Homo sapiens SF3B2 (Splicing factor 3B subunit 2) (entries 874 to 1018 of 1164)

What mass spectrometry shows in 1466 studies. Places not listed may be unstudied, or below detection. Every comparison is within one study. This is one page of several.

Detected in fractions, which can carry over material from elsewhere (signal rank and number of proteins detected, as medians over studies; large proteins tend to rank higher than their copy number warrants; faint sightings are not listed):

  fibroblasts, mitochondria  #280 of 2300 (1 study)
  kidney organoids, cellular fraction  #380 of 4100 (1 study)
  HEK293 cells, soluble fraction  #400 of 4300 (1 study)
  HL-60 cells, nucleus  #240 of 1600 (2 studies, 50 to 430)
  HD-MB03 cells, nucleus  #290 of 2200 (1 study)
  MCF-7 cells, extracellular vesicles  #300 of 2300 (2 studies, 260 to 340)
  HCC4018 cells, culture medium  #240 of 1500 (1 study)
  HNSCC cell lines, culture medium  #340 of 3000 (1 study)
  PC-3 cells, membranes  #430 of 4600 (1 study)
  HCT116 cells, nucleoli  #200 of 970 (1 study)
  breast cancer cell lines, culture medium  #250 of 1500 (1 study)
  KU812 cells, RNA-binding proteome  #250 of 1400 (1 study)
  HEK293 cells, culture medium  #340 of 2500 (1 study)
  HL-60 cells, SMA-resistant membranes  #250 of 1400 (1 study)
  HBEC34-KT cells, culture medium  #490 of 5000 (1 study)
  engineered vascular tissue, ECM-enriched extract (guanidine)  #650 of 7800 (1 study)
  MEG-01 cells, secretome  #360 of 2300 (1 study)
  HEK293 cells, polysome fractions 11-20  #380 of 2300 (1 study)
  glioblastoma cells, mitochondria-associated membranes  #740 of 7500 (1 study)
  iPSC-derived cardiac fibroblast matrix, decellularized extracellular matrix  #660 of 5700 (1 study)
  HCT116 cells, culture medium  #430 of 2500 (1 study)
  MDA-MB-231 cells, extracellular vesicles  #400 of 2000 (1 study)
  breast cancer bone metastatic cells, Dact1 condensates  #290 of 1100 (1 study)
  T47D cells, mitochondria  #430 of 2100 (1 study)
  pancreatic cancer stem cells, culture medium  #360 of 1400 (1 study)
  A549 cells, early endosomes (Homo sapiens with Influenza A virus)  #820 of 7400 (1 study)
  NCI-H358 cells in decellularized lung scaffold, extracellular matrix extract (Homo sapiens with Rattus norvegicus)  #520 of 3000 (1 study)
  LS1034 cells, culture medium  #730 of 5700 (1 study)
  stomach, ultrafiltrate below 10 kDa  #400 of 1700 (1 study)
  MIA PaCa-2 cells, membranes  #480 of 2300 (1 study)
  PANC-1 cells, culture medium  #540 of 2800 (1 study)
  pancreatic cancer cells, culture medium  #380 of 1300 (1 study)
  engineered vascular tissue, soluble extract  #940 of 8100 (1 study)
  HS-5 cells, culture medium  #460 of 1900 (1 study)
  NCI-H358 tumoroids, extracellular matrix extract  #530 of 2500 (1 study)
  MIA PaCa-2 cells, culture medium  #540 of 2600 (2 studies, 500 to 580)
  SiHa cells, cytoplasm  #500 of 2200 (1 study)
  Expi293F cells, extracellular vesicles  #580 of 2900 (1 study)
  Jurkat cells, extracellular vesicles  #600 of 3100 (2 studies, 230 to 980)
  breast fibroblasts, extracellular vesicles  #480 of 1900 (1 study)
  brain microvascular endothelial cells, extracellular vesicles  #610 of 2900 (1 study)
  HEK293 cells, cytosol  #680 of 3500 (1 study)
  cerebral cortex, microvessels  #910 of 6100 (1 study)
  fetal cortex cerebroids, cellular CHAPS-soluble fraction  #610 of 2700 (1 study)
  H1299 cells, nuclear inclusions  #680 of 3300 (1 study)
  U937 cells, culture medium  #540 of 2100 (1 study)
  BxPC-3 cells, culture medium  #610 of 2600 (1 study)
  Man-13 embryonic stem cells, culture medium  #590 of 2300 (1 study)
  HCT116 cells, membranes  #680 of 3100 (2 studies, 500 to 870)
  pancreatic ductal adenocarcinoma cells, secretome  #690 of 3100 (1 study)
  HCT116 cells, mitochondria  #660 of 2700 (1 study)
  glioblastoma cells, culture medium  #600 of 2300 (1 study)
  myeloma plasma cells, cell surface  #570 of 2000 (1 study)
  PNT2 cells, membranes  #700 of 3000 (1 study)
  HEK293 cells, mitochondria  #1100 of 7000 (2 studies, 560 to 1600)
  fibroblasts, organelles  #1100 of 6700 (1 study)
  MOLM-13 cells, mitochondria  #590 of 2100 (1 study)
  MDA-MB-231 cells, mitochondria  #600 of 2100 (1 study)
  trophectoderm stem cells, nanovesicles  #590 of 2100 (1 study)
  HEK293 cells, polysome fractions 9-10  #710 of 2900 (1 study)
  C-33 A cells, cytoplasm  #640 of 2300 (1 study)
  HEK293T cells, extracellular vesicles  #640 of 2100 (3 studies, 610 to 710)
  fibroblasts, organelles (Homo sapiens with Murine respirovirus)  #1100 of 6700 (1 study)
  NGP cells, plasma membrane  #1000 of 5500 (1 study)
  liver, low-speed pellet  #840 of 3600 (1 study)
  EBV B lymphoblastoid cells, cell surface  #740 of 2700 (1 study)
  A549 cells, late endosomes (Homo sapiens with Influenza A virus)  #1200 of 7200 (1 study)
  colorectal cancer organoids, culture medium  #860 of 3700 (1 study)
  RPMI 8226 cells, cell surface  #840 of 3400 (1 study)
  retina, lysis buffer extract  #960 of 4400 (1 study)
  fibroblasts, cytosol  #1100 of 6100 (1 study)
  MDA-MB-468 cells, culture medium  #720 of 2400 (1 study)
  AMO-1 cells, cell surface  #760 of 2600 (1 study)
  hippocampus, lysis buffer extract  #990 of 4300 (1 study)
  LNCaP cells, extracellular vesicles  #940 of 3800 (1 study)
  MDA-MB-231 cells, membranes  #1000 of 4300 (1 study)
  NCCIT cells, membranes  #910 of 3400 (1 study)
  virions (Zaire ebolavirus with Homo sapiens)  #960 of 3300 (1 study)
  fibroblasts, cytosol (Homo sapiens with Murine respirovirus)  #1300 of 5900 (1 study)
  plasma cells, cell surface  #1000 of 3500 (1 study)
  iPSC-derived astrocytes, extracellular vesicles (Homo sapiens with JC polyomavirus)  #1100 of 3600 (1 study)
  hippocampus, RIPA buffer extract  #1100 of 4200 (1 study)
  retina, RIPA buffer extract  #1200 of 4600 (1 study)
  HEK293F cells, cytoplasm  #1400 of 5700 (1 study)
  SW480 cells, culture medium  #1300 of 5100 (1 study)
  IMR-90 cells, insoluble fraction  #1700 of 7300 (1 study)
  IMR-90 cells, soluble fraction  #1800 of 7100 (1 study)

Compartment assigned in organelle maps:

  nucleus  U2OS cells, NCI-H1568 cells, NCI-H2009 cells, NCI-H727 cells, liver, HEK293 cells, SGBS adipocytes, SGBS preadipocytes, THP-1 cells, iNeurons, HCT116 cells, CFBE41o- cells

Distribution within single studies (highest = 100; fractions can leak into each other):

  haematopoietic and lymphoid cancer cell lines 100, upper aerodigestive tract cancer cell lines 81, bone cancer cell lines 80, endometrium cancer cell lines 75, down to thyroid cancer cells 42
  neural progenitor cells 100, induced pluripotent stem cells 87, cortical neurons 44
  embryonic stem cells 100, 2102Ep cells 93, foreskin fibroblasts 49
  fractions of trophectoderm stem cells: whole 100, nanovesicles 46
  stromal vascular fraction 100, white adipose tissue 70, adipocytes 47
  Hep3B cells 100, HLE cells 77, PH5CH hepatocytes 60, HLF cells 57, down to SNU-182 cells 38
  A549 cells 100, HEK293 cells 74, GAMG cells 61, LNCaP cells 51, down to U2OS cells 27
  Hep3B cells 100, HLE cells 77, PH5CH-LTm cells 64, PH5CH cells 60, down to SNU-182 cells 38
  PANC-1 cells 100, PANC-1 and stellate cell co-culture 84
  PANC-1 and stellate cell co-culture 100, PANC-1 cells 95, pancreatic stellate cells 8
  fractions of HEK293T cells: microsomes 100, whole 55, REEP5-positive ER membrane vesicles 36
  fractions of HEK293T cells: microsomes 100, whole 42, SEC61b-positive ER membrane vesicles 39
  fractions of MDA-MB-231 cells: small extracellular vesicles 100, large extracellular vesicles 53, blebbisomes 23, motile vesicles 15

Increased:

  SARS-CoV-2 infection vs mock, in primary human brain astrocytes cultured from healthy cortical tissue: 1.4x (n=3)
  HIV-1 and SARS-CoV-2 co-infection vs mock, in primary human brain astrocytes cultured from healthy cortical tissue: 1.6x (n=3)
  primary colorectal carcinoma vs normal adjacent mucosa, in colon tissue of patients with metastatic colorectal cancer: 2x (n=4)
  invasive carcinoma vs FOXJ1-negative epithelium, in laser-microdissected epithelial cells from human fallopian tube lesions and high-grade serous carcinoma: 1.5x (n=6)
  CSC-enriched spheroids in serum-free 3D culture vs adherent parental cells in serum-containing medium, in human HCT116 colorectal cancer cells: 1.6x (n=3)
  25 µM mitragynine (24 h) vs DMSO vehicle, in human HT-29 colorectal adenocarcinoma cells: 2x (n=5)
  50 µM mitragynine (24 h) vs DMSO vehicle, in human HT-29 colorectal adenocarcinoma cells: 1.6x (n=5)
  iPSC 201B7 vs parental dermal fibroblasts, in human induced pluripotent stem cells 201B7 vs human dermal fibroblasts HDF1388 in culture: 2x (n=3)
  JC polyomavirus infection (day 14) vs mock infection, in small extracellular vesicles from the supernatant of human iPSC-derived astrocytes: 3.6x (n=4)
  JC polyomavirus infection (day 21) vs mock infection, in small extracellular vesicles from the supernatant of human iPSC-derived astrocytes: 6.4x (n=4)
  JC polyomavirus infection (day 28) vs mock infection, in small extracellular vesicles from the supernatant of human iPSC-derived astrocytes: 12x (n=4)
  chronic BRAF-inhibitor resistant vs parental, both DMSO-treated, in human K029A melanoma cells: 1.3x (n=3)
  hepatocellular carcinoma tumor vs adjacent non-tumor tissue, in liver tissue from patients with hepatocellular carcinoma: 2.1x (n=124)
  lymphocyte-rich hepatocellular carcinoma vs adjacent normal tissue, in formalin-fixed paraffin-embedded liver tissue from patients with hepatocellular carcinoma: 3.2x (n=13)
  hepatocellular carcinoma tumor vs adjacent non-tumorous liver, in immune cell-depleted cell pellets (tumor, hepatocyte and stromal cells) from liver tissue of patients with hepatocellular carcinoma: 2.1x (n=29)
  lung adenocarcinoma vs matched adjacent normal lung, in surgically resected lung tissue from lung adenocarcinoma patients: 1.7x (n=22)
  FGF2 (24 h) vs control, in human MCF-7 breast cancer cells: 1.5x (n=3)
  wild-type COX4I1 cDNA vs empty vector, in mitochondria isolated from COX4I1-knockout human MOLM-13 leukemia cells: 1.4x (n=3)
  LPS (100 ng/ml, 4 h) vs unstimulated, in CD14+ monocytes purified from human peripheral blood and cultured 4 h in RPMI with 5% FCS: 1.5x (n=5)
  synovial sarcoma vs undifferentiated pleomorphic sarcoma, in formalin-fixed paraffin-embedded soft tissue sarcoma tumours from patients: 1.7x (n=8)
  oxaliplatin vs untreated, both with scramble siRNA, in human SW620 colorectal cancer cells: 1.9x (n=3)
  oxaliplatin vs untreated, both with OGT knockdown, in human SW620 colorectal cancer cells: 1.9x (n=3)
  Pladienolide B (1.5 nM, 48 h) vs untreated, in human SW620 colorectal adenocarcinoma cells: 1.3x (n=3)
  TNF plus Smac mimetic plus IDN-6556 (7 h) vs untreated, in culture supernatant of human U937 cells: 1.8x (n=4)

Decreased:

  actinomycin D + nutlin-3a vs untreated, in human A549 lung carcinoma cells (lysate): 2x (n=3)
  day 120 vs day 0 of differentiation, in human cerebral organoids derived from stem cells: 1.4x (n=4)
  neurons vs neural progenitor cells, in cortical neurons differentiated from human induced pluripotent stem cells vs neural progenitor cells differentiated from human induced pluripotent stem cells: 2.3x (n=6)
  cortical organoids (IDMA medium) vs undifferentiated iPSCs, in 10-week cortical organoids differentiated from human induced pluripotent stem cells vs human induced pluripotent stem cells (UCLiOO017-A-1 line): 1.8x (n=3)
  cortical organoids (BrainPhys medium) vs undifferentiated iPSCs, in 10-week cortical organoids differentiated from human induced pluripotent stem cells vs human induced pluripotent stem cells (UCLiOO017-A-1 line): 5.8x (n=3)
  60 days of differentiation vs undifferentiated stem cells, in human neocortex-derived neuroepithelial stem cell cultures: 1.8x (n=3)
  90 days of differentiation vs undifferentiated stem cells, in human neocortex-derived neuroepithelial stem cell cultures: 1.9x (n=3)
  3D bioreactor vs 2D plate culture, exomeres, in conditioned medium of human DiFi colorectal cancer cells: quantified only in Exomere 2D (n=3)
  Barrett's esophagus vs normal esophagus, in esophageal biopsies from humans: 2.4x (n=5)
  Httex1 72Q vs Httex1 16Q, in urea-soluble insoluble fraction of human HEK293 cells transfected with huntingtin exon 1 constructs: 1.7x (n=3)
  MG132 vs DMSO in cysteine-free medium, in human HEK293T cells: 1.5x (n=4)
  day 12 of hepatogenic differentiation vs day 0 undifferentiated, in human induced pluripotent stem cells undergoing hepatogenic differentiation: 2.3x (n=4)
  day 12 of HC3X differentiation vs day 0 undifferentiated, in human induced pluripotent stem cells undergoing hepatogenic differentiation: 2.7x (n=4)
  day 20 of HC3X differentiation vs day 0 undifferentiated, in human induced pluripotent stem cells undergoing hepatogenic differentiation: 2.5x (n=4)
  HNF4A SUMO consensus motif mutant (K365R, D367A) vs wild type, at day 9, in hepatic progenitor cells (day 9 of differentiation) derived from human embryonic stem cells: 1.5x (n=4)
  ionizing radiation-induced senescence vs proliferating cells, in human hTERT RPE-1 retinal pigment epithelial cells: 2.2x (n=4)
  Ngn2-induced neurons (18 days) vs hiPSCs, in human hiPSC-derived Ngn2-induced neurons vs human hiPSCs: 2x (n=2)
  day 2 vs day 0 of neuronal differentiation, in H9 human embryonic stem cells differentiating into induced neurons by NGN2 induction: 1.3x (n=2)
  9 days of differentiation vs undifferentiated iPSCs, in human iPSC-derived NGN2-induced glial-free excitatory neurons (igNeurons) differentiated from iPSCs: 1.5x (n=3)
  day 40 neurons vs undifferentiated iPSCs, in human iPSC-derived NGN2-induced glial-free excitatory neurons (igNeurons) differentiated from iPSCs: 6.8x (n=3)